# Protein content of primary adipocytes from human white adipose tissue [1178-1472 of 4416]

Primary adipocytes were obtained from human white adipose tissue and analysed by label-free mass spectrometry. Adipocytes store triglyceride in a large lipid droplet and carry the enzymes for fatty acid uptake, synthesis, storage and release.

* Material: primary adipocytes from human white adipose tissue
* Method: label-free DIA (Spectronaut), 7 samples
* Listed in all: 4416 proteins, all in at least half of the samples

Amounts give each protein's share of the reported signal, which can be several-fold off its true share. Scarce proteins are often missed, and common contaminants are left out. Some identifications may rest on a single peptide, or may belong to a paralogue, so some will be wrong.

| rank | gene name | protein | abundance (ppm) | seen in |
| --- | --- | --- | --- | --- |
| 1178 | RPS10-NUDT3 | RPS10-NUDT3 readthrough, Nudix hydrolase domain-containing protein | 88 | 7/7 |
| 1179 | CTSB | Cathepsin B | 87 | 7/7 |
| 1180 | TM9SF3 | Transmembrane 9 superfamily member 3 | 87 | 7/7 |
| 1181 | SLC2A1 | Solute carrier family 2, facilitated glucose transporter member 1 | 87 | 7/7 |
| 1182 | LGALS3BP | Galectin-3-binding protein | 87 | 7/7 |
| 1183 | PPP1CA | Serine/threonine-protein phosphatase PP1-alpha catalytic subunit | 87 | 7/7 |
| 1184 | DAD1 | Dolichyl-diphosphooligosaccharide--protein glycosyltransferase subunit DAD1 | 87 | 7/7 |
| 1185 | COX20 | Cytochrome c oxidase assembly protein COX20, mitochondrial | 87 | 7/7 |
| 1186 | SNX1 | Sorting nexin-1 | 87 | 7/7 |
| 1187 | GSTM4 | Glutathione S-transferase Mu 4 | 87 | 7/7 |
| 1188 | MPC1 | Mitochondrial pyruvate carrier 1 | 87 | 7/7 |
| 1189 | FYN | Tyrosine-protein kinase Fyn | 87 | 7/7 |
| 1190 | GSTT1 | Glutathione S-transferase theta-1 | 87 | 7/7 |
| 1191 | ATP6V1F | V-type proton ATPase subunit F | 87 | 7/7 |
| 1192 | INTS3 | Integrator complex subunit 3 | 87 | 4/7 |
| 1193 | CBR3 | Carbonyl reductase [NADPH] 3 | 86 | 7/7 |
| 1194 | IDH3B | Isocitrate dehydrogenase [NAD] subunit beta, mitochondrial | 86 | 7/7 |
| 1195 | PEPD | Xaa-Pro dipeptidase | 86 | 7/7 |
| 1196 | DUSP3 | Dual specificity protein phosphatase 3 | 86 | 7/7 |
| 1197 | PRKAR1A | cAMP-dependent protein kinase type I-alpha regulatory subunit | 86 | 7/7 |
| 1198 | MYO1G | Unconventional myosin-Ig | 86 | 7/7 |
| 1199 | CP | Ceruloplasmin | 86 | 7/7 |
| 1200 | RMND1 | Required for meiotic nuclear division protein 1 homolog | 86 | 7/7 |
| 1201 | NDUFB9 | NADH dehydrogenase [ubiquinone] 1 beta subcomplex subunit 9 | 86 | 6/7 |
| 1202 | NUDT5 | ADP-sugar pyrophosphatase | 85 | 7/7 |
| 1203 | MSRB3 | Methionine-R-sulfoxide reductase B3 | 85 | 7/7 |
| 1204 | OPA1 | Dynamin-like GTPase OPA1, mitochondrial | 85 | 7/7 |
| 1205 | HMOX2 | Heme oxygenase 2 | 85 | 7/7 |
| 1206 | COA6 | Cytochrome c oxidase assembly factor 6 homolog | 85 | 7/7 |
| 1207 | PITRM1 | Presequence protease, mitochondrial | 85 | 7/7 |
| 1208 | SUMO3 | Small ubiquitin-related modifier 3 | 85 | 7/7 |
| 1209 | API5 | Apoptosis inhibitor 5 | 85 | 4/7 |
| 1210 | L3HYPDH | Trans-3-hydroxy-L-proline dehydratase | 85 | 7/7 |
| 1211 | ENPP1 | Ectonucleotide pyrophosphatase/phosphodiesterase family member 1 | 85 | 7/7 |
| 1212 | CSPG4 | Chondroitin sulfate proteoglycan 4 | 85 | 7/7 |
| 1213 | VTA1 | Vacuolar protein sorting-associated protein VTA1 homolog | 85 | 7/7 |
| 1214 | EIF2S1 | Eukaryotic translation initiation factor 2 subunit 1 | 84 | 7/7 |
| 1215 | SEC61B | Protein transport protein Sec61 subunit beta | 84 | 7/7 |
| 1216 | RPL35 | Large ribosomal subunit protein uL29 | 84 | 7/7 |
| 1217 | ATP6V1E1 | V-type proton ATPase subunit E 1 | 84 | 7/7 |
| 1218 | CRELD1 | Protein disulfide isomerase CRELD1 | 84 | 7/7 |
| 1219 | ACY1 | Aminoacylase-1 | 84 | 7/7 |
| 1220 | FARSB | Phenylalanine--tRNA ligase beta subunit | 84 | 7/7 |
| 1221 | COPS2 | COP9 signalosome complex subunit 2 | 84 | 7/7 |
| 1222 | OCIAD1 | OCIA domain-containing protein 1 | 84 | 7/7 |
| 1223 | JTB | Protein JTB | 84 | 7/7 |
| 1224 | STX8 | Syntaxin-8 | 84 | 7/7 |
| 1225 | BPNT2 | Golgi-resident adenosine 3',5'-bisphosphate 3'-phosphatase | 84 | 7/7 |
| 1226 | CYBC1 | Cytochrome b-245 chaperone 1 | 84 | 7/7 |
| 1227 | APOE | Apolipoprotein E | 84 | 7/7 |
| 1228 | AKAP9 | A-kinase anchor protein 9 | 84 | 7/7 |
| 1229 | CMBL | Carboxymethylenebutenolidase homolog | 83 | 7/7 |
| 1230 | ADIPOQ | Adiponectin | 83 | 7/7 |
| 1231 | AGK | Acylglycerol kinase, mitochondrial | 83 | 7/7 |
| 1232 | DENR | Density-regulated protein | 83 | 7/7 |
| 1233 | PSAT1 | Phosphoserine aminotransferase | 83 | 7/7 |
| 1234 | ABHD15 | Protein ABHD15 | 83 | 7/7 |
| 1235 | ACSL4 | Long-chain-fatty-acid--CoA ligase 4 | 83 | 7/7 |
| 1236 | TAX1BP3 | Tax1-binding protein 3 | 83 | 7/7 |
| 1237 | STK39 | STE20/SPS1-related proline-alanine-rich protein kinase | 83 | 7/7 |
| 1238 | FAM98A | Protein FAM98A | 83 | 7/7 |
| 1239 | TOM1 | Target of Myb1 membrane trafficking protein | 83 | 7/7 |
| 1240 | UAP1 | UDP-N-acetylhexosamine pyrophosphorylase | 83 | 7/7 |
| 1241 | PLP2 | Proteolipid protein 2 | 83 | 7/7 |
| 1242 | HTATIP2 | Protein HTATIP2 | 82 | 7/7 |
| 1243 | LYPLAL1 | Lysophospholipase-like protein 1 | 82 | 7/7 |
| 1244 | NDUFS5 | NADH dehydrogenase [ubiquinone] iron-sulfur protein 5 | 82 | 7/7 |
| 1245 | MATR3 | Matrin-3 | 82 | 7/7 |
| 1246 | AP3B2 | AP-3 complex subunit beta-2 | 82 | 7/7 |
| 1247 | EIF3H | Eukaryotic translation initiation factor 3 subunit H | 82 | 7/7 |
| 1248 | STX4 | Syntaxin-4 | 82 | 7/7 |
| 1249 | MACROH2A1 | Core histone macro-H2A.1 | 82 | 7/7 |
| 1250 | PMPCA | Mitochondrial-processing peptidase subunit alpha | 81 | 7/7 |
| 1251 | PLA2G4A | Cytosolic phospholipase A2 | 81 | 7/7 |
| 1252 | PLCD1 | 1-phosphatidylinositol 4,5-bisphosphate phosphodiesterase delta-1 | 81 | 7/7 |
| 1253 | EPB41 | Protein 4.1 | 81 | 7/7 |
| 1254 | PLXNB2 | Plexin-B2 | 81 | 7/7 |
| 1255 | PDLIM1 | PDZ and LIM domain protein 1 | 81 | 7/7 |
| 1256 | CELF2 | CUGBP Elav-like family member 2 | 81 | 7/7 |
| 1257 | KARS1 | Lysine--tRNA ligase | 81 | 7/7 |
| 1258 | DRG2 | Developmentally-regulated GTP-binding protein 2 | 81 | 7/7 |
| 1259 | STX7 | Syntaxin-7 | 81 | 7/7 |
| 1260 | PPP2R2A | Serine/threonine-protein phosphatase 2A 55 kDa regulatory subunit B alpha isoform | 81 | 7/7 |
| 1261 | CRAT | Carnitine O-acetyltransferase | 81 | 7/7 |
| 1262 | PNPT1 | Polyribonucleotide nucleotidyltransferase 1, mitochondrial | 80 | 7/7 |
| 1263 | GMPPB | Mannose-1-phosphate guanylyltransferase catalytic subunit beta | 80 | 7/7 |
| 1264 | PCBD1 | Pterin-4-alpha-carbinolamine dehydratase | 80 | 7/7 |
| 1265 | CD99L2 | CD99 antigen-like protein 2 | 80 | 7/7 |
| 1266 | ARCN1 | Coatomer subunit delta | 80 | 7/7 |
| 1267 | PPP3CB | Serine/threonine-protein phosphatase 2B catalytic subunit beta isoform | 79 | 7/7 |
| 1268 | STAT5B | Signal transducer and activator of transcription 5B | 79 | 7/7 |
| 1269 | ENSG00000262660 | ENSG00000262660 readthrough, cDNA FLJ60124, highly similar to Mitochondrial dicarboxylate carrier | 79 | 7/7 |
| 1270 | HACD3 | Very-long-chain (3R)-3-hydroxyacyl-CoA dehydratase 3 | 79 | 7/7 |
| 1271 | DPP3 | Dipeptidyl peptidase 3 | 79 | 7/7 |
| 1272 | PYROXD2 | Pyridine nucleotide-disulfide oxidoreductase domain-containing protein 2 | 79 | 7/7 |
| 1273 | DDX5 | Probable ATP-dependent RNA helicase DDX5 | 79 | 7/7 |
| 1274 | CPD | Carboxypeptidase D | 79 | 7/7 |
| 1275 | ANO10 | Anoctamin-10 | 79 | 7/7 |
| 1276 | ARL1 | ADP-ribosylation factor-like protein 1 | 79 | 7/7 |
| 1277 | QARS1 | Glutamine--tRNA ligase | 79 | 7/7 |
| 1278 | APOL2 | Isoform of Q9BQE5, Apolipoprotein L2 | 79 | 7/7 |
| 1279 | MECR | Enoyl-[acyl-carrier-protein] reductase, mitochondrial | 78 | 7/7 |
| 1280 | TINAGL1 | Tubulointerstitial nephritis antigen-like | 78 | 7/7 |
| 1281 | RPS15 | Small ribosomal subunit protein uS19 | 78 | 7/7 |
| 1282 | BPHL | Serine hydrolase BPHL | 78 | 7/7 |
| 1283 | MT-CO1 | Cytochrome c oxidase subunit 1 | 78 | 7/7 |
| 1284 | POGLUT3 | Protein O-glucosyltransferase 3 | 78 | 7/7 |
| 1285 | ADISSP | Adipose-secreted signaling protein | 78 | 7/7 |
| 1286 | USP9X | Ubiquitin carboxyl-terminal hydrolase 9X | 78 | 7/7 |
| 1287 | NDUFA7 | NADH dehydrogenase [ubiquinone] 1 alpha subcomplex subunit 7 | 78 | 7/7 |
| 1288 | TRAPPC11 | Trafficking protein particle complex subunit 11 | 78 | 7/7 |
| 1289 | NLRX1 | NLR family member X1 | 78 | 7/7 |
| 1290 | CUL2 | Cullin-2 | 78 | 7/7 |
| 1291 | IMPA1 | Inositol monophosphatase 1 | 77 | 7/7 |
| 1292 | PPP1R14A | Protein phosphatase 1 regulatory subunit 14A | 77 | 7/7 |
| 1293 | CHURC1-FNTB | CHURC1-FNTB readthrough, Protein farnesyltransferase subunit beta | 77 | 7/7 |
| 1294 | CAB39 | Calcium-binding protein 39 | 77 | 7/7 |
| 1295 | GOLT1B | Vesicle transport protein GOT1B | 77 | 7/7 |
| 1296 | LDHD | Probable D-lactate dehydrogenase, mitochondrial | 77 | 7/7 |
| 1297 | PPP1R1B | Protein phosphatase 1 regulatory subunit 1B | 77 | 7/7 |
| 1298 | ARMT1 | Damage-control phosphatase ARMT1 | 77 | 7/7 |
| 1299 | GNPDA1 | Glucosamine-6-phosphate deaminase 1 | 77 | 7/7 |
| 1300 | LANCL2 | LanC-like protein 2 | 76 | 7/7 |
| 1301 | COPB1 | Coatomer subunit beta | 76 | 7/7 |
| 1302 | MFAP4 | Microfibril-associated glycoprotein 4 | 76 | 7/7 |
| 1303 | TRAPPC3 | Trafficking protein particle complex subunit 3 | 76 | 7/7 |
| 1304 | UBE2K | Ubiquitin-conjugating enzyme E2 K | 76 | 7/7 |
| 1305 | CDV3 | Protein CDV3 homolog | 76 | 7/7 |
| 1306 | SNRPB/SNRPN | Small nuclear ribonucleoprotein-associated proteins B and B' | 76 | 7/7 |
| 1307 | MCFD2 | Multiple coagulation factor deficiency protein 2 | 76 | 7/7 |
| 1308 | GLOD4 | Glyoxalase domain-containing protein 4 | 76 | 7/7 |
| 1309 | ILF3 | Interleukin enhancer-binding factor 3 | 75 | 7/7 |
| 1310 | B2M | Beta-2-microglobulin | 75 | 7/7 |
| 1311 | PDHX | Pyruvate dehydrogenase protein X component, mitochondrial | 75 | 7/7 |
| 1312 | WDR77 | Methylosome protein WDR77 | 75 | 7/7 |
| 1313 | DHCR7 | 7-dehydrocholesterol reductase | 75 | 7/7 |
| 1314 | CLIC4 | Chloride intracellular channel protein 4 | 75 | 7/7 |
| 1315 | RAB9A | Ras-related protein Rab-9A | 75 | 7/7 |
| 1316 | TMEM11 | Transmembrane protein 11, mitochondrial | 75 | 7/7 |
| 1317 | PSME1 | Proteasome activator complex subunit 1 | 75 | 7/7 |
| 1318 | AP3B1 | AP-3 complex subunit beta-1 | 75 | 7/7 |
| 1319 | NMT2 | Glycylpeptide N-tetradecanoyltransferase 2 | 75 | 7/7 |
| 1320 | MAP3K20 | Mitogen-activated protein kinase kinase kinase 20 | 74 | 7/7 |
| 1321 | HLA-A | HLA class I histocompatibility antigen, A alpha chain | 74 | 7/7 |
| 1322 | PSMD14 | 26S proteasome non-ATPase regulatory subunit 14 | 74 | 7/7 |
| 1323 | PHKA2 | Phosphorylase b kinase regulatory subunit alpha, liver isoform | 74 | 7/7 |
| 1324 | UBE2D3/UBE2D2 | Ubiquitin-conjugating enzyme E2 D3 | 74 | 7/7 |
| 1325 | INF2 | Inverted formin-2 | 74 | 7/7 |
| 1326 | RPS3A | Small ribosomal subunit protein eS1 | 74 | 7/7 |
| 1327 | SH3BGRL | Adapter SH3BGRL | 74 | 7/7 |
| 1328 | VPS25 | Vacuolar protein-sorting-associated protein 25 | 74 | 7/7 |
| 1329 | CYB5B | Cytochrome b5 type B | 74 | 7/7 |
| 1330 | HCAR3 | Hydroxycarboxylic acid receptor 3 | 74 | 7/7 |
| 1331 | EHHADH | Peroxisomal bifunctional enzyme | 74 | 7/7 |
| 1332 | YAP1 | Transcriptional coactivator YAP1 | 74 | 7/7 |
| 1333 | NCALD | Neurocalcin-delta | 74 | 7/7 |
| 1334 | DOCK11 | Dedicator of cytokinesis protein 11 | 73 | 7/7 |
| 1335 | SRSF1 | Serine/arginine-rich splicing factor 1 | 73 | 7/7 |
| 1336 | GET4 | Golgi to ER traffic protein 4 homolog | 73 | 7/7 |
| 1337 | MTX2 | Metaxin-2 | 73 | 7/7 |
| 1338 | COX5A | Cytochrome c oxidase subunit 5A, mitochondrial | 73 | 7/7 |
| 1339 | PSMD12 | 26S proteasome non-ATPase regulatory subunit 12 | 73 | 7/7 |
| 1340 | PAIP1 | Polyadenylate-binding protein-interacting protein 1 | 73 | 7/7 |
| 1341 | ABHD10 | Palmitoyl-protein thioesterase ABHD10, mitochondrial | 73 | 7/7 |
| 1342 | PSMF1 | Proteasome inhibitor PI31 subunit | 73 | 7/7 |
| 1343 | CTBP1 | C-terminal-binding protein 1 | 73 | 7/7 |
| 1344 | FKBP9 | Peptidyl-prolyl cis-trans isomerase FKBP9 | 73 | 7/7 |
| 1345 | DARS1 | Aspartate--tRNA ligase, cytoplasmic | 73 | 7/7 |
| 1346 | NDUFA12 | NADH dehydrogenase [ubiquinone] 1 alpha subcomplex subunit 12 | 73 | 7/7 |
| 1347 | TIMM10 | Mitochondrial import inner membrane translocase subunit Tim10 | 73 | 7/7 |
| 1348 | PICALM | Phosphatidylinositol-binding clathrin assembly protein | 72 | 7/7 |
| 1349 | RNPEP | Aminopeptidase B | 72 | 7/7 |
| 1350 | DDR2 | Discoidin domain-containing receptor 2 | 72 | 7/7 |
| 1351 | LAMTOR5 | Ragulator complex protein LAMTOR5 | 72 | 7/7 |
| 1352 | TUBG1 | Tubulin gamma-1 chain | 72 | 7/7 |
| 1353 | DOCK10 | Dedicator of cytokinesis protein 10 | 72 | 6/7 |
| 1354 | GYG2 | Glycogenin-2 | 72 | 7/7 |
| 1355 | ACAD11 | Acyl-CoA dehydrogenase family member 11 | 72 | 7/7 |
| 1356 | EML2 | Echinoderm microtubule-associated protein-like 2 | 72 | 7/7 |
| 1357 | CFAP20 | Cilia- and flagella-associated protein 20 | 72 | 7/7 |
| 1358 | TMEM245 | Transmembrane protein 245 | 72 | 7/7 |
| 1359 | GRPEL1 | GrpE protein homolog 1, mitochondrial | 71 | 7/7 |
| 1360 | EI24 | Etoposide-induced protein 2.4 homolog | 71 | 7/7 |
| 1361 | PDE4D | 3',5'-cyclic-AMP phosphodiesterase 4D | 71 | 7/7 |
| 1362 | DNAJC11 | DnaJ homolog subfamily C member 11 | 71 | 7/7 |
| 1363 | KIAA0408 | Uncharacterized protein KIAA0408 | 71 | 7/7 |
| 1364 | ANXA3 | Annexin A3 | 71 | 7/7 |
| 1365 | ABCC6 | ATP-binding cassette sub-family C member 6 | 71 | 7/7 |
| 1366 | RAB5A | Ras-related protein Rab-5A | 71 | 7/7 |
| 1367 | SGCE | Epsilon-sarcoglycan | 71 | 7/7 |
| 1368 | CALD1 | Caldesmon | 71 | 7/7 |
| 1369 | MRAS | Ras-related protein M-Ras | 71 | 7/7 |
| 1370 | DCTN3 | Dynactin subunit 3 | 71 | 7/7 |
| 1371 | USP25 | Ubiquitin carboxyl-terminal hydrolase 25 | 71 | 7/7 |
| 1372 | SNTA1 | Alpha-1-syntrophin | 71 | 7/7 |
| 1373 | RRBP1 | Ribosome-binding protein 1 | 70 | 7/7 |
| 1374 | MTX1 | Metaxin-1 | 70 | 7/7 |
| 1375 | RPS28 | Small ribosomal subunit protein eS28 | 70 | 7/7 |
| 1376 | KLHDC8B | Kelch domain-containing protein 8B | 70 | 6/7 |
| 1377 | IBA57 | Iron-sulfur cluster assembly factor IBA57, mitochondrial | 70 | 7/7 |
| 1378 | EPB41L3 | Band 4.1-like protein 3 | 70 | 7/7 |
| 1379 | ARPC5L | Actin-related protein 2/3 complex subunit 5-like protein | 70 | 7/7 |
| 1380 | MTIF2 | Translation initiation factor IF-2, mitochondrial | 70 | 7/7 |
| 1381 | AUH | Methylglutaconyl-CoA hydratase, mitochondrial | 70 | 7/7 |
| 1382 | KLC2 | Kinesin light chain 2 | 70 | 7/7 |
| 1383 | COX7A2L | Cytochrome c oxidase subunit 7A2-like, mitochondrial | 70 | 7/7 |
| 1384 | YBX3 | Y-box-binding protein 3 | 70 | 7/7 |
| 1385 | PPP1CC | Serine/threonine-protein phosphatase PP1-gamma catalytic subunit | 70 | 7/7 |
| 1386 | UFL1 | E3 UFM1-protein ligase 1 | 70 | 7/7 |
| 1387 | RAB31 | Ras-related protein Rab-31 | 70 | 7/7 |
| 1388 | ARF5 | ADP-ribosylation factor 5 | 70 | 7/7 |
| 1389 | TBC1D9B | TBC1 domain family member 9B | 69 | 7/7 |
| 1390 | RPS2 | Small ribosomal subunit protein uS5 | 69 | 7/7 |
| 1391 | GNA12 | Guanine nucleotide-binding protein subunit alpha-12 | 69 | 6/7 |
| 1392 | EXOC4 | Exocyst complex component 4 | 69 | 7/7 |
| 1393 | PFKFB1 | 6-phosphofructo-2-kinase/fructose-2,6-bisphosphatase 1 | 69 | 7/7 |
| 1394 | RUVBL1 | RuvB-like 1 | 69 | 7/7 |
| 1395 | RPL34 | Large ribosomal subunit protein eL34 | 69 | 7/7 |
| 1396 | DHRS11 | Dehydrogenase/reductase SDR family member 11 | 69 | 7/7 |
| 1397 | FBP1 | Fructose-1,6-bisphosphatase 1 | 69 | 7/7 |
| 1398 | GCN1 | Stalled ribosome sensor GCN1 | 69 | 7/7 |
| 1399 | SERPINB1 | Leukocyte elastase inhibitor | 69 | 7/7 |
| 1400 | NCKAP1L | Nck-associated protein 1-like | 69 | 6/7 |
| 1401 | MPDZ | Multiple PDZ domain protein | 69 | 7/7 |
| 1402 | DBNL | Drebrin-like protein | 69 | 7/7 |
| 1403 | PLOD2 | Procollagen-lysine,2-oxoglutarate 5-dioxygenase 2 | 69 | 7/7 |
| 1404 | SNX5 | Sorting nexin-5 | 69 | 7/7 |
| 1405 | NPTN | Neuroplastin | 69 | 7/7 |
| 1406 | SAA1 | Serum amyloid A-1 protein | 69 | 7/7 |
| 1407 | CUL4A | Cullin-4A | 68 | 7/7 |
| 1408 | APOC3 | Apolipoprotein C-III | 68 | 7/7 |
| 1409 | MAP2K1 | Dual specificity mitogen-activated protein kinase kinase 1 | 68 | 7/7 |
| 1410 | RIGI | Antiviral innate immune response receptor RIG-I | 68 | 7/7 |
| 1411 | NUDC | Nuclear migration protein nudC | 68 | 7/7 |
| 1412 | DDHD2 | Triacylglycerol hydrolase DDHD2 | 68 | 7/7 |
| 1413 | NCOA7 | Nuclear receptor coactivator 7 | 68 | 7/7 |
| 1414 | CLINT1 | Clathrin interactor 1 | 68 | 7/7 |
| 1415 | SPCS2 | Signal peptidase complex subunit 2 | 68 | 7/7 |
| 1416 | IST1 | IST1 homolog | 68 | 7/7 |
| 1417 | NONO | Non-POU domain-containing octamer-binding protein | 68 | 7/7 |
| 1418 | DHRS4 | Dehydrogenase/reductase SDR family member 4 | 67 | 7/7 |
| 1419 | STXBP3 | Syntaxin-binding protein 3 | 67 | 7/7 |
| 1420 | AP1M2 | Isoform of Q9Y6Q5, MHD domain-containing protein | 67 | 7/7 |
| 1421 | LSM8 | U6 snRNA-associated Sm-like protein LSm8 | 67 | 6/7 |
| 1422 | KTN1 | Kinectin | 67 | 7/7 |
| 1423 | KHSRP | Far upstream element-binding protein 2 | 67 | 7/7 |
| 1424 | CDC37 | Hsp90 co-chaperone Cdc37 | 67 | 7/7 |
| 1425 | PDCD6 | Programmed cell death protein 6 | 67 | 7/7 |
| 1426 | ETF1 | Eukaryotic peptide chain release factor subunit 1 | 67 | 7/7 |
| 1427 | UFM1 | Ubiquitin-fold modifier 1 | 67 | 7/7 |
| 1428 | LRPAP1 | Alpha-2-macroglobulin receptor-associated protein | 67 | 7/7 |
| 1429 | HDHD3 | Haloacid dehalogenase-like hydrolase domain-containing protein 3 | 67 | 7/7 |
| 1430 | COPS7A | COP9 signalosome complex subunit 7a | 67 | 7/7 |
| 1431 | LRRC47 | Leucine-rich repeat-containing protein 47 | 67 | 7/7 |
| 1432 | BDH2 | Dehydrogenase/reductase SDR family member 6 | 67 | 7/7 |
| 1433 | EXOC2 | Exocyst complex component 2 | 67 | 7/7 |
| 1434 | ATP1A1 | Sodium/potassium-transporting ATPase subunit alpha-1 | 67 | 7/7 |
| 1435 | HNRNPDL | Heterogeneous nuclear ribonucleoprotein D-like | 66 | 7/7 |
| 1436 | DTYMK | Thymidylate kinase | 66 | 7/7 |
| 1437 | SNRPD3 | Small nuclear ribonucleoprotein Sm D3 | 66 | 7/7 |
| 1438 | UPF1 | Regulator of nonsense transcripts 1 | 66 | 7/7 |
| 1439 | RAB20 | Ras-related protein Rab-20 | 66 | 7/7 |
| 1440 | SYNJ2BP-COX16 | SYNJ2BP-COX16 readthrough, Cytochrome c oxidase assembly protein COX16 homolog, mitochondrial | 66 | 7/7 |
| 1441 | GOLGA4 | Golgin subfamily A member 4 | 66 | 7/7 |
| 1442 | MAPK3 | Mitogen-activated protein kinase 3 | 66 | 7/7 |
| 1443 | CAMK1 | Calcium/calmodulin-dependent protein kinase type 1 | 66 | 7/7 |
| 1444 | MRPL21 | Large ribosomal subunit protein bL21m | 66 | 7/7 |
| 1445 | GSS | Glutathione synthetase | 66 | 7/7 |
| 1446 | BAG6 | Large proline-rich protein BAG6 | 66 | 7/7 |
| 1447 | ENSA | Alpha-endosulfine | 66 | 7/7 |
| 1448 | RRAGA | Ras-related GTP-binding protein A | 65 | 7/7 |
| 1449 | ME2 | NAD-dependent malic enzyme, mitochondrial | 65 | 7/7 |
| 1450 | ERI3 | ERI1 exoribonuclease 3 | 65 | 7/7 |
| 1451 | HNRNPUL2 | Heterogeneous nuclear ribonucleoprotein U-like protein 2 | 65 | 7/7 |
| 1452 | KCTD12 | BTB/POZ domain-containing protein KCTD12 | 65 | 7/7 |
| 1453 | KLC4 | Kinesin light chain 4 | 65 | 7/7 |
| 1454 | CASP1 | Caspase-1 | 65 | 7/7 |
| 1455 | TRAP1 | Heat shock protein 75 kDa, mitochondrial | 65 | 7/7 |
| 1456 | FAHD2A | Oxaloacetate tautomerase FAHD2A, mitochondrial | 65 | 7/7 |
| 1457 | ACSM5 | Acyl-coenzyme A synthetase ACSM5, mitochondrial | 65 | 7/7 |
| 1458 | DPM3 | Dolichol-phosphate mannosyltransferase subunit 3 | 65 | 7/7 |
| 1459 | WNK1 | Serine/threonine-protein kinase WNK1 | 65 | 7/7 |
| 1460 | UBA5 | Ubiquitin-like modifier-activating enzyme 5 | 65 | 7/7 |
| 1461 | RPL27 | Large ribosomal subunit protein eL27 | 65 | 7/7 |
| 1462 | EPRS1 | Bifunctional glutamate/proline--tRNA ligase | 65 | 7/7 |
| 1463 | GMPS | GMP synthase [glutamine-hydrolyzing] | 64 | 7/7 |
| 1464 | VMA21 | Vacuolar ATPase assembly integral membrane protein VMA21 | 64 | 7/7 |
| 1465 | CLMP | CXADR-like membrane protein | 64 | 7/7 |
| 1466 | CLU | Clusterin | 64 | 7/7 |
| 1467 | DHRS7B | Dehydrogenase/reductase SDR family member 7B | 64 | 7/7 |
| 1468 | ADAM10 | Disintegrin and metalloproteinase domain-containing protein 10 | 64 | 6/7 |
| 1469 | SYNE3 | Nesprin-3 | 64 | 7/7 |
| 1470 | NEXN | Nexilin | 64 | 7/7 |
| 1471 | STUB1 | E3 ubiquitin-protein ligase CHIP | 64 | 7/7 |
| 1472 | DNAJA2 | DnaJ homolog subfamily A member 2 | 64 | 7/7 |